Glycine max A0A0R0LJG5 (leucine--tRNA ligase)

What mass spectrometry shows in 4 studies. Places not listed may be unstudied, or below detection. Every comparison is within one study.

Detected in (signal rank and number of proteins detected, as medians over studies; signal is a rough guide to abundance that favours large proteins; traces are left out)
seed — no. 990 of 3500 (1 study)
leaf — no. 1200 of 4500 (2 studies, 750 to 1700)
alternative protein food — no. 1800 of 4300 (1 study)